== CAR 6:0;DC ==

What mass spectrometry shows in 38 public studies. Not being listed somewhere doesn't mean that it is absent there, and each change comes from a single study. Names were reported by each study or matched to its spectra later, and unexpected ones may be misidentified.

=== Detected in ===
• blood plasma (Homo sapiens) [12 studies]
• blood plasma (Mus musculus) [4 studies]
• blood serum (Homo sapiens) [3 studies]
• urine (Homo sapiens) [3 studies]
• blood serum (Mus musculus) [3 studies]
• skeletal muscle (Bos taurus) [2 studies]
• feces (Mus musculus) [2 studies]
• liver (Mus musculus) [2 studies]
• blood serum (Homo sapiens with Plasmodium falciparum) [1 study]
• liver (Homo sapiens) [1 study]
• platelets (Homo sapiens) [1 study]
• feces (Homo sapiens) [1 study]
• cerebrospinal fluid (Homo sapiens) [1 study]
• blood (Homo sapiens) [1 study]
• red blood cells (Homo sapiens) [1 study]
• clear cell renal cell carcinoma (Homo sapiens) [1 study]
• kidney (Homo sapiens) [1 study]
• blood plasma (Mus musculus with Plasmodium chabaudi) [1 study]
• kidney (Mus musculus) [1 study]
• duodenum (Mus musculus) [1 study]
• cecum (Mus musculus with Escherichia coli) [1 study]
• cecum (Mus musculus) [1 study]
• cecal contents (Mus musculus) [1 study]
• colon mucosa (Mus musculus) [1 study]
• proximal small intestine contents (Mus musculus) [1 study]
• mid small intestine contents (Mus musculus) [1 study]
• spleen (Mus musculus) [1 study]
• feces (microbial community with Mus musculus) [1 study]
• feces (microbial community with Homo sapiens) [1 study]

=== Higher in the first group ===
• obesity without neuropathy vs lean controls — blood plasma of obese adults vs blood plasma of lean adults without neuropathy — 2.4x (n=43)
• obese with neuropathy vs lean controls — blood plasma of obese adults vs blood plasma of lean adults without neuropathy — 2.1x (n=43)
• high-fat diet vs control diet, in wild-type mice — plasma of male and female mice — 2.5x (n=10)
• Plasmodium falciparum malaria vs before infection — serum of children — 2.5x (n=99)
• amoxicillin vs vehicle — luminal contents of the cecum of C57BL/6 mice — 6.1x (n=6)
• amoxicillin vs vehicle — luminal contents of the colon of C57BL/6 mice — 3.1x (n=5)
• amoxicillin vs vehicle — luminal contents of the distal small intestine of C57BL/6 mice — 6.8x (n=6)
• 11 Gy irradiation vs no irradiation, both after saline infusion — liver of adult mice — 9x (n=4)
• 11 Gy irradiation vs no irradiation, both after iron dextran infusion — liver of adult mice — 12x (n=5)

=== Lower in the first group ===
• Crohn disease vs non-IBD controls — serum of adult people — 4.9x (n=20)
• Crohn disease vs ulcerative colitis — serum of adult people — 4.5x (n=20)
• week 4 vs week 1 after diagnosis — stool of people with primary Clostridioides difficile infection — 2.4x (n=36)
• age 2 months vs birth — feces of infants and young children — 22x (n=40)
• age 6 months vs birth — feces of infants and young children — 25x (n=40)
• age 24 months vs birth — feces of infants and young children — 370x (n=40)

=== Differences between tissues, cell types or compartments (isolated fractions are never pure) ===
• ccRCC tumour vs adjacent normal kidney, both sampled intraoperatively in vivo — Homo sapiens — 7.7x lower (n=5)